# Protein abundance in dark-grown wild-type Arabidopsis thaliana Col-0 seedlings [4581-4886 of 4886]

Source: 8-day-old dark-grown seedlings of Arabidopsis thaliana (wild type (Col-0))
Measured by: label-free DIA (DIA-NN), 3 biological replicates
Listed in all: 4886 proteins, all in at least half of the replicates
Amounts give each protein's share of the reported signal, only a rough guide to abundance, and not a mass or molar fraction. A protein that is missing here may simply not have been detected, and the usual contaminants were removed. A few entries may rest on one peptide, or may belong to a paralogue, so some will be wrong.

Nicotinamide adenine dinucleotide transporter 1, chloroplastic (NDT1): 4.7 ppm; 2,3-bisphosphoglycerate-dependent phosphoglycerate mutase 2 (gpmA2): 4.7 ppm; Chromatin-remodeling ATPase INO80 (INO80): 4.7 ppm; Phosphatidylglycerophosphate phosphatase 1, chloroplastic/mitochondrial (PGPP1): 4.7 ppm; Pentatricopeptide repeat-containing protein At5g39980, chloroplastic (At5g39980): 4.7 ppm; GDSL esterase/lipase At2g19060 (At2g19060): 4.7 ppm; Protein CLT3, chloroplastic (CLT3): 4.7 ppm; Leucine-rich repeat receptor-like tyrosine-protein kinase PXC3 (PXC3): 4.6 ppm; Mannan endo-1,4-beta-mannosidase 2 (MAN2): 4.6 ppm, found in 2 of 3.
Transcription factor SRM1 (SRM1/KUA1): 4.6 ppm; E3 ubiquitin-protein ligase SPL2 (SPL2): 4.6 ppm; Beta-amylase 3, chloroplastic (BAM3): 4.6 ppm, found in 2 of 3; GPCR-type G protein 1 (GTG1): 4.6 ppm; UPF0496 protein At5g66675 (At5g66675): 4.6 ppm, found in 2 of 3; Beta-1,2-xylosyltransferase (XYLT): 4.6 ppm; Pentatricopeptide repeat-containing protein At3g18110, chloroplastic (EMB1270): 4.5 ppm; AT-hook motif nuclear-localized protein 11 (AHL11): 4.5 ppm; Homeobox-leucine zipper protein MERISTEM L1 (ATML1/PDF2): 4.5 ppm.
Proline dehydrogenase 1, mitochondrial (POX1): 4.5 ppm; O-fucosyltransferase 30 (OFUT30): 4.5 ppm; Nuclear pore complex protein NUP58 (NUP58): 4.5 ppm; DExH-box ATP-dependent RNA helicase DExH3 (At1g48650): 4.5 ppm; Nitrate regulatory gene2 protein (NRG2): 4.5 ppm; Proline-rich protein 4 (PRP4): 4.4 ppm, found in 2 of 3; Probable protein phosphatase 2C 17 (At1g78200): 4.4 ppm; Probable inactive receptor kinase At5g67200 (At5g67200): 4.4 ppm; Phosphate transporter PHO1 homolog 5 (PHO1-H5): 4.4 ppm.
Two-on-two hemoglobin-3 (GLB3): 4.4 ppm; Coilin (COIL): 4.4 ppm; MLO-like protein 12 (MLO12): 4.4 ppm; Cytochrome b561 and DOMON domain-containing protein At4g12980 (At4g12980): 4.4 ppm; 5'-methylthioadenosine/S-adenosylhomocysteine nucleosidase (MTN2): 4.4 ppm; AP-3 complex subunit sigma (At3g50860): 4.4 ppm; DNA-directed RNA polymerase II subunit 4 (NRPB4): 4.3 ppm; Endonuclease 4 (ENDO4): 4.3 ppm, found in 2 of 3; Probable U3 small nucleolar RNA-associated protein 11 (At3g60360): 4.3 ppm.
Expansin-like B1 (EXLB1): 4.3 ppm; Kelch repeat-containing protein At3g27220 (At3g27220): 4.3 ppm; Ubiquitin carboxyl-terminal hydrolase 27 (UBP27): 4.3 ppm; Protein phosphatase 1 regulatory inhibitor subunit PPP1R8 homolog (At5g47790): 4.3 ppm; Paired amphipathic helix protein Sin3-like 5 (SNL5): 4.3 ppm; Kinesin-like protein KIN-5C (KIN5C): 4.2 ppm; DNA-directed RNA polymerases II and V subunit 8A (NRPB8A/NRPB8B): 4.2 ppm; Tropinone reductase homolog At2g29260, chloroplastic (At2g29260): 4.2 ppm; Protein ABCI12, chloroplastic (ABCI12): 4.2 ppm.
Sister chromatid cohesion protein SCC2 (SCC2): 4.2 ppm; Protein DEFECTIVE IN MERISTEM SILENCING 3 (DMS3): 4.2 ppm; Internal alternative NAD(P)H-ubiquinone oxidoreductase A2, mitochondrial (NDA2): 4.2 ppm; Organelle RRM domain-containing protein 1, chloroplastic (ORRM1): 4.1 ppm; Defensin-like protein 204 (At3g05727): 4.1 ppm; UDP-D-xylose:L-fucose alpha-1,3-D-xylosyltransferase 3 (RGXT3): 4.1 ppm; B3 domain-containing protein REM12 (REM12): 4.1 ppm; Probable ubiquitin-conjugating enzyme E2 25 (UBC25): 4.1 ppm; Protein OBERON 3 (OBE3): 4 ppm, found in 2 of 3.
Protein FAR-RED ELONGATED HYPOCOTYL 3 (FHY3): 4 ppm; Pre-mRNA-processing protein 40B (PRP40B): 4 ppm; Protein OBERON 2 (OBE2): 4 ppm; Calmodulin-interacting protein 111 (CIP111): 4 ppm; Vacuolar protein sorting-associated protein 2 homolog 3 (VPS2.3): 4 ppm; F-box protein SKIP1 (SKIP1): 4 ppm; 2-oxoglutarate and iron-dependent oxygenase domain-containing protein CP2 (CP2): 4 ppm; Mitogen-activated protein kinase 19 (MPK19/MPK20): 4 ppm, found in 2 of 3; Peroxisome biogenesis protein 12 (PEX12): 4 ppm.
Heavy metal-associated isoprenylated plant protein 7 (HIPP07): 3.9 ppm; Protein STRICTOSIDINE SYNTHASE-LIKE 6 (SSL6): 3.9 ppm; Peptidyl-tRNA hydrolase, chloroplastic (At1g18440): 3.9 ppm; Beta-amylase 5 (BAM5): 3.9 ppm; Vacuolar-processing enzyme alpha-isozyme (At2g25940): 3.9 ppm; Serine carboxypeptidase-like 28 (SCPL28): 3.9 ppm; Chromophore lyase CRL, chloroplastic (CRL): 3.9 ppm, found in 2 of 3; Ammonium transporter 1 member 3 (AMT1-3): 3.8 ppm, found in 2 of 3; Strigolactones hydrolase CXE15 (CXE15): 3.8 ppm.
Cytochrome P450 83A1 (CYP83A1): 3.8 ppm; NF-X1-type zinc finger protein NFXL2 (NFXL2): 3.8 ppm; BAHD acyltransferase At5g47980 (BAHD1): 3.8 ppm, found in 2 of 3; Telomere repeat-binding factor 1 (TRB1): 3.7 ppm; Calcium uniporter protein 1, mitochondrial (MCU1): 3.7 ppm; SNF1-related protein kinase regulatory subunit gamma-like PV42a (PV42A): 3.7 ppm; GATA transcription factor 28 (GATA28): 3.7 ppm, found in 2 of 3; Probable xyloglucan endotransglucosylase/hydrolase protein 33 (XTH33): 3.7 ppm; RNA-binding protein BRN2 (BRN2): 3.7 ppm.
Pentatricopeptide repeat-containing protein At5g48910 (PCMP-H38): 3.7 ppm; Tubulin gamma-1 chain (TUBG1): 3.7 ppm; DNA repair protein RAD50 (RAD50): 3.6 ppm; Putative glutamine amidotransferase GAT1_2.1 (GAT1_2.1): 3.6 ppm; Diacylglycerol O-acyltransferase 1 (DGAT1): 3.6 ppm; DNAJ protein JJJ1 homolog (JJJ1): 3.6 ppm; Calcium-binding protein CP1 (CP1): 3.6 ppm; Uncharacterized protein At4g26450 (At4g26450): 3.5 ppm; Subtilisin-like protease SBT1.2 (SBT1.2): 3.5 ppm.
Chaperone protein dnaJ 1, mitochondrial (ATJ1): 3.5 ppm; Beta-1,3-galactosyltransferase 7 (B3GALT7/GALT31A): 3.5 ppm; Pentatricopeptide repeat-containing protein At4g38150 (At4g38150): 3.5 ppm; Metal tolerance protein C4 (MTPC4): 3.5 ppm; Protein NOI4 (NOI4): 3.4 ppm; Thylakoid lumenal protein TL20.3, chloroplastic (TL20.3): 3.4 ppm, found in 2 of 3; Zinc finger CCCH domain-containing protein 48 (ZFWD1): 3.4 ppm; Hydroxyproline O-arabinosyltransferase 3 (HPAT3): 3.4 ppm, found in 2 of 3; Serine carboxypeptidase-like 15 (SCPL15): 3.4 ppm, found in 2 of 3.
Purple acid phosphatase 7 (PAP7/PAP17): 3.4 ppm, found in 2 of 3; DExH-box ATP-dependent RNA helicase DExH9 (MTR4): 3.4 ppm; Lipoyl synthase, chloroplastic (LIP1P): 3.4 ppm; Expansin-A16 (EXPA16): 3.3 ppm; 65-kDa microtubule-associated protein 7 (MAP65-7): 3.3 ppm; Membrane-associated progesterone-binding protein 4 (MAPR4): 3.3 ppm; Adenylyl-sulfate kinase 3 (APK3): 3.3 ppm, found in 2 of 3; Calmodulin-binding receptor-like cytoplasmic kinase 2 (CRCK2): 3.3 ppm; Cytosolic sulfotransferase 11 (SOT11): 3.3 ppm, found in 2 of 3.
Probable serine/threonine-protein kinase PBL17 (PBL17): 3.3 ppm; Non-specific lipid transfer protein GPI-anchored 22 (LTPG22): 3.3 ppm; Mediator of RNA polymerase II transcription subunit 12 (MED12): 3.3 ppm; Chloroplast sensor kinase, chloroplastic (CSK): 3.2 ppm; Histidine kinase 4 (AHK4): 3.2 ppm, found in 2 of 3; UDP-xylose transporter 2 (UXT2): 3.2 ppm; Probable mitochondrial adenine nucleotide transporter BTL3 (At5g64970): 3.2 ppm; Methylesterase 7 (MES7/MES3): 3.2 ppm; Cytochrome P450 710A1 (CYP710A1): 3.2 ppm.
Germin-like protein subfamily 3 member 2 (At3g10080): 3.2 ppm, found in 2 of 3; Probable peroxidase 26 (PER26/PER61): 3.2 ppm, found in 2 of 3; Protein LYK5 (LYK5): 3.2 ppm; MND1-interacting protein 1 (MIP1): 3.1 ppm; Shaggy-related protein kinase alpha (ASK1/ASK3): 3.1 ppm; Nudix hydrolase 2 (NUDT2): 3.1 ppm; ABC transporter C family member 13 (ABCC13): 3.1 ppm, found in 2 of 3; Protein FAR1-RELATED SEQUENCE 12 (FRS12): 3.1 ppm; Probable pectinesterase/pectinesterase inhibitor 64 (PME64): 3.1 ppm.
UDP-glycosyltransferase 84A4 (UGT84A4): 3.1 ppm; Tetratricopeptide repeat protein SKI3 (SKI3): 3 ppm; Protein MICROTUBULE BINDING PROTEIN 2C (MBP2C): 3 ppm; Thioredoxin-like 3-3 (At3g53220): 3 ppm; Probable amino-acid acetyltransferase NAGS1, chloroplastic (NAGS1): 3 ppm, found in 2 of 3; F-box/LRR-repeat protein At4g14096 (At4g14096): 3 ppm; GDSL esterase/lipase At1g54790 (At1g54790): 3 ppm, found in 2 of 3; F-box protein PP2-B11 (PP2B11): 3 ppm; ATP-dependent zinc metalloprotease FTSH 9, chloroplastic (FTSH9/FTSH7): 3 ppm.
Alpha-mannosidase I MNS5 (MNS5): 3 ppm, found in 2 of 3; Probable calcium-binding protein CML43 (CML43/CML42): 3 ppm; WD repeat-containing protein WDS homolog (WDS): 2.9 ppm; NAD-dependent protein deacylase SRT2 (SRT2): 2.9 ppm; Actin-related protein 2/3 complex subunit 2A (ARPC2A): 2.9 ppm; Cytoplasmic tRNA 2-thiolation protein 2 (CTU2): 2.9 ppm; Cysteine-rich repeat secretory protein 58 (CRRSP58): 2.9 ppm; Putative E3 ubiquitin-protein ligase RING1a (RING1A): 2.9 ppm; Profilin-3 (PRF3): 2.9 ppm.
Mini zinc finger protein 3 (MIF3): 2.9 ppm; Calcium uptake protein, mitochondrial (MICU): 2.9 ppm; Homeobox-DDT domain protein RLT1 (RLT1): 2.8 ppm; UDP-glycosyltransferase 84A2 (UGT84A2): 2.8 ppm, found in 2 of 3; Expansin-B1 (EXPB1): 2.8 ppm; Probable ribose-5-phosphate isomerase 2 (RPI2): 2.8 ppm, found in 2 of 3; Probable protein arginine N-methyltransferase 6 (PRMT6): 2.8 ppm, found in 2 of 3; Probable protein phosphatase 2C 63 (PP2C63): 2.8 ppm, found in 2 of 3; Cell division cycle protein 27 homolog B (CDC27B): 2.8 ppm.
Disease resistance protein UNI (UNI): 2.8 ppm; Putative gamma-glutamylcyclotransferase At3g02910 (At3g02910): 2.8 ppm; ATP-dependent DNA helicase DDM1 (DDM1): 2.8 ppm, found in 2 of 3; CASP-like protein 1B1 (At5g44550): 2.8 ppm, found in 2 of 3; Potassium transporter 11 (POT11): 2.8 ppm, found in 2 of 3; Very-long-chain aldehyde decarbonylase CER3 (CER3): 2.8 ppm, found in 2 of 3; Amino acid transporter AVT3A (AVT3A): 2.7 ppm; GDSL esterase/lipase At4g10955 (At4g10955): 2.7 ppm; Peroxisome biogenesis protein 2 (PEX2): 2.7 ppm.
Polyadenylation and cleavage factor homolog 4 (PCFS4): 2.7 ppm, found in 2 of 3; UPF0725 protein At1g23950 (At1g23950): 2.7 ppm, found in 2 of 3; Ubinuclein-1 (UBN1): 2.7 ppm; Inorganic phosphate transporter 2-1, chloroplastic (PHT2-1): 2.7 ppm, found in 2 of 3; AAA-ATPase At3g28600 (At3g28600): 2.6 ppm, found in 2 of 3; CAAX prenyl protease 2 (FACE2): 2.6 ppm, found in 2 of 3; Cytochrome c biogenesis CcmF N-terminal-like mitochondrial protein 1 (CCMFN1): 2.6 ppm; NAD(P)H-quinone oxidoreductase subunit 4L, chloroplastic (ndhE): 2.6 ppm; Cystine lyase CORI3 (CORI3): 2.6 ppm, found in 2 of 3.
Sucrose transport protein SUC3 (SUC3): 2.6 ppm, found in 2 of 3; Reticulon-like protein B14 (RTNLB14): 2.6 ppm; RHOMBOID-like protein 12, mitochondrial (RBL12): 2.6 ppm; Probable ATP-dependent DNA helicase CHR12 (CHR12): 2.6 ppm; U-box domain-containing protein 14 (PUB14): 2.6 ppm; Dihydroceramide fatty acyl 2-hydroxylase FAH2 (FAH2): 2.6 ppm; Anoctamin-like protein At1g73020 (At1g73020): 2.6 ppm, found in 2 of 3; Probable polygalacturonase At1g80170 (At1g80170): 2.5 ppm, found in 2 of 3; Double-strand break repair protein MRE11 (MRE11): 2.5 ppm.
F-box protein At3g03040 (At3g03040): 2.5 ppm; Putative glycerol-3-phosphate transporter 5 (At2g13100): 2.5 ppm, found in 2 of 3; Nuclear transcription factor Y subunit B-2 (NFYB2): 2.5 ppm; Protein DETOXIFICATION 45, chloroplastic (DTX45): 2.5 ppm; Xyloglucan endotransglucosylase/hydrolase protein 22 (XTH22/XTH23): 2.5 ppm, found in 2 of 3; Transcription termination factor MTERF5, chloroplastic (MTERF5): 2.4 ppm; Pentatricopeptide repeat-containing protein At5g02860 (At5g02860): 2.4 ppm; Pentatricopeptide repeat-containing protein At5g55740, chloroplastic (CRR21): 2.4 ppm; Small ribosomal subunit protein bTHXm (At2g21290): 2.4 ppm.
Protein DA1-related 1 (DAR1): 2.4 ppm, found in 2 of 3; Cytochrome P450 71B37 (CYP71B37): 2.4 ppm, found in 2 of 3; Mini-chromosome maintenance complex-binding protein (ETG1): 2.4 ppm; Transcription elongation factor 1 homolog (At5g46030): 2.4 ppm; B3 domain-containing protein At2g36080 (ARF31): 2.3 ppm; Pentatricopeptide repeat-containing protein At5g61990, mitochondrial (At5g61990): 2.3 ppm, found in 2 of 3; Probable xyloglucan endotransglucosylase/hydrolase protein 11 (XTH11): 2.3 ppm, found in 2 of 3; Terpenoid synthase 30 (TPS30): 2.2 ppm, found in 2 of 3; Protein FLX-like 3 (FLXL3): 2.2 ppm.
Late embryogenesis abundant protein 31 (RAB28): 2.2 ppm; Uncharacterized calcium-binding protein At1g02270 (At1g02270): 2.2 ppm; Succinate dehydrogenase assembly factor 2, mitochondrial (SDHAF2): 2.2 ppm, found in 2 of 3; 2,3-bisphosphoglycerate-dependent phosphoglycerate mutase 1 (gpmA1): 2.2 ppm, found in 2 of 3; Probable S-adenosylmethionine-dependent methyltransferase At5g38100 (At5g38100): 2.2 ppm, found in 2 of 3; Cleavage stimulation factor subunit 77 (CSTF77): 2.2 ppm; E3 ubiquitin-protein ligase At3g02290 (At3g02290): 2.1 ppm; Mitogen-activated protein kinase kinase 3 (MKK3): 2.1 ppm, found in 2 of 3; U-box domain-containing protein 3 (PUB3): 2.1 ppm.
Protein DETOXIFICATION 19 (DTX19): 2.1 ppm, found in 2 of 3; Mitogen-activated protein kinase kinase kinase 3 (MAPKKK3): 2.1 ppm; Probable thimet oligopeptidase (At1g67690): 2.1 ppm, found in 2 of 3; BTB/POZ domain-containing protein At3g44820 (At3g44820): 2.1 ppm; Shikimate kinase 2, chloroplastic (SK2): 2.1 ppm; Polyadenylate-binding protein 3 (PABN3): 2.1 ppm; TPR repeat-containing thioredoxin TTL4 (TTL4): 2.1 ppm, found in 2 of 3; Expansin-A2 (EXPA2): 2 ppm, found in 2 of 3; Transcription factor-like protein DPB (DPB): 2 ppm.
Ribonuclease E/G-like protein, chloroplastic (RNE): 2 ppm, found in 2 of 3; Protein yippee-like At4g27745 (At4g27745): 2 ppm, found in 2 of 3; Heavy metal-associated isoprenylated plant protein 34 (HIPP34): 2 ppm; Protein LSD1 (LSD1): 2 ppm; GBF-interacting protein 1-like (GIP1L): 2 ppm, found in 2 of 3; Vacuolar iron transporter homolog 2.1 (VTL5): 2 ppm; GDSL esterase/lipase At5g22810 (At5g22810): 2 ppm, found in 2 of 3; Protein PELPK1 (PELPK1): 2 ppm; Phosphoglycerate mutase-like protein AT74 (At3g05170): 2 ppm.
Flotillin-like protein 1 (FLOT1): 2 ppm, found in 2 of 3; Histone-lysine N-methyltransferase EZA1 (EZA1): 1.9 ppm, found in 2 of 3; Rhodanese-like domain-containing protein 7 (STR7): 1.9 ppm, found in 2 of 3; Multicopper oxidase LPR2 (LPR2): 1.9 ppm, found in 2 of 3; Pentatricopeptide repeat-containing protein At3g60980, mitochondrial (At3g60980): 1.9 ppm; Protein STRUBBELIG-RECEPTOR FAMILY 1 (SRF1): 1.9 ppm, found in 2 of 3; SWR1-complex protein 4 (SWC4): 1.9 ppm, found in 2 of 3; Protein trichome birefringence-like 5 (TBL5): 1.9 ppm; Probable LRR receptor-like serine/threonine-protein kinase IRK (IRK): 1.9 ppm, found in 2 of 3.
Cold-regulated 413 inner membrane protein 1, chloroplastic (COR413IM1): 1.9 ppm, found in 2 of 3; Metal tolerance protein 11 (MTP11): 1.9 ppm; Succinate dehydrogenase subunit 7B, mitochondrial (SDH7B): 1.8 ppm; Putative defensin-like protein 283 (At5g56369): 1.8 ppm; Actin-related protein 2/3 complex subunit 4 (ARPC4): 1.8 ppm, found in 2 of 3; Two-component response regulator ARR8 (ARR8): 1.8 ppm, found in 2 of 3; Jacalin-related lectin 8 (JAL8): 1.8 ppm, found in 2 of 3; UDP-glycosyltransferase 75C1 (UGT75C1): 1.8 ppm, found in 2 of 3; NEDD8-specific protease 1 (NEDP1): 1.8 ppm.
Golgi SNAP receptor complex member 1-1 (GOS11): 1.7 ppm, found in 2 of 3; Myrosinase-binding protein 1 (MBP1): 1.7 ppm, found in 2 of 3; Heavy metal-associated isoprenylated plant protein 5 (HIPP05): 1.7 ppm; Rho GTPase-activating protein 7 (ROPGAP7): 1.7 ppm, found in 2 of 3; Uncharacterized protein At2g39790, mitochondrial (At2g39790): 1.7 ppm, found in 2 of 3; Flavin-containing monooxygenase FMO GS-OX-like 1 (At1g12160): 1.7 ppm; Chlorophyllase-1 (CLH1): 1.6 ppm; Transcription factor PRE6 (PRE6): 1.6 ppm, found in 2 of 3; Plastid division protein PDV2 (PDV2): 1.6 ppm, found in 2 of 3.
Probable cyclic nucleotide-gated ion channel 6 (CNGC6): 1.6 ppm; Heat stress transcription factor A-2 (HSFA2/HSFA1B/HSFA1D/…): 1.6 ppm, found in 2 of 3; NifU-like protein 3, chloroplastic (NIFU3): 1.6 ppm; Calcium-binding protein KIC (KIC): 1.6 ppm, found in 2 of 3; Thymidine kinase a (TK1A): 1.5 ppm, found in 2 of 3; Cytochrome b561 and DOMON domain-containing protein At5g47530 (At5g47530): 1.5 ppm, found in 2 of 3; Probable magnesium transporter NIPA9 (At5g11960): 1.5 ppm, found in 2 of 3; Dolichyl-diphosphooligosaccharide--protein glycosyltransferase subunit DAD2 (DAD2): 1.5 ppm; Protein LONG AFTER FAR-RED 3 (LAF3): 1.5 ppm, found in 2 of 3.
Probable disease resistance RPP8-like protein 4 (RPP8L4): 1.5 ppm; Mediator of RNA polymerase II transcription subunit 28 (MED28): 1.4 ppm; Polynucleotide 5'-hydroxyl-kinase NOL9 (At5g11010): 1.4 ppm, found in 2 of 3; Pentatricopeptide repeat-containing protein At5g12100, mitochondrial (At5g12100): 1.4 ppm; Amino acid transporter AVT6E (AVT6E): 1.4 ppm; Protein SCAR2 (SCAR2): 1.4 ppm, found in 2 of 3; UPF0548 protein At2g17695 (At2g17695): 1.4 ppm, found in 2 of 3; DNA mismatch repair protein MSH2 (MSH2): 1.4 ppm; Mediator of RNA polymerase II transcription subunit 33A (MED33A): 1.3 ppm, found in 2 of 3.
Nuclear transcription factor Y subunit B-8 (NFYB8): 1.3 ppm, found in 2 of 3; Serpin-Z3 (At2g26390): 1.3 ppm, found in 2 of 3; F-box/FBD/LRR-repeat protein At1g16930 (At1g16930): 1.3 ppm, found in 2 of 3; IRK-interacting protein (IRKI): 1.3 ppm; Probable LRR receptor-like serine/threonine-protein kinase At2g16250 (At2g16250): 1.3 ppm; Sister chromatid cohesion protein SCC4 (SCC4): 1.3 ppm, found in 2 of 3; Protein trichome birefringence-like 15 (TBL15): 1.2 ppm, found in 2 of 3; KIN17-like protein (KIN17): 1.2 ppm; Cyclic pyranopterin monophosphate synthase, mitochondrial (CNX3): 1.2 ppm, found in 2 of 3.
Pentatricopeptide repeat-containing protein At3g06920 (At3g06920): 1.2 ppm, found in 2 of 3; Katanin p80 WD40 repeat-containing subunit B1 homolog KTN80.2 (KTN80.2): 1.2 ppm, found in 2 of 3; AT-hook motif nuclear-localized protein 21 (AHL21): 1.2 ppm, found in 2 of 3; Transcription factor bHLH13 (BHLH13): 1.2 ppm, found in 2 of 3; Probable WRKY transcription factor 4 (WRKY4/WRKY3): 1.1 ppm, found in 2 of 3; Probable xyloglucan endotransglucosylase/hydrolase protein 12 (XTH12): 1.1 ppm, found in 2 of 3; Actin-related protein 2/3 complex subunit 1A (ARPC1A): 1.1 ppm, found in 2 of 3; Signal peptide peptidase-like 1 (SPPL1): 0.99 ppm, found in 2 of 3; RNA demethylase ALKBH10B (ALKBH10B): 0.98 ppm, found in 2 of 3.
Serine/threonine-protein kinase AFC3 (AFC3): 0.95 ppm, found in 2 of 3; Aluminum-activated malate transporter 9 (ALMT9): 0.95 ppm, found in 2 of 3; Late embryogenesis abundant protein 46 (LEA46): 0.93 ppm, found in 2 of 3; Zinc finger CCCH domain-containing protein 56 (At5g12850): 0.93 ppm, found in 2 of 3; Protein SOSEKI 3 (SOK3): 0.9 ppm, found in 2 of 3; Phosphoinositide phospholipase C 4 (PLC4): 0.86 ppm, found in 2 of 3; ABC transporter F family member 5 (ABCF5): 0.85 ppm, found in 2 of 3; Basic leucine zipper 61 (BZIP61): 0.85 ppm, found in 2 of 3; Acyl-lipid omega-3 desaturase (cytochrome b5), endoplasmic reticulum (FAD3): 0.83 ppm, found in 2 of 3.
Transcription factor TCP23 (TCP23): 0.71 ppm, found in 2 of 3; Cytochrome P450 71A20 (CYP71A20): 0.67 ppm, found in 2 of 3; ABC transporter I family member 1 (ABCI1): 0.58 ppm, found in 2 of 3; Glycerophosphodiester phosphodiesterase GDPD4 (GDPD4): 0.58 ppm, found in 2 of 3; Defensin-like protein 6 (PDF2.5): 0.57 ppm, found in 2 of 3; DEAD-box ATP-dependent RNA helicase 18 (RH18): 0.49 ppm, found in 2 of 3; UDP-glycosyltransferase 79B2 (UGT79B2): 0.44 ppm, found in 2 of 3; Mechanosensitive ion channel protein 2, chloroplastic (MSL2): 0.36 ppm, found in 2 of 3; ABC transporter B family member 23, mitochondrial (ABCB23): 0.32 ppm, found in 2 of 3.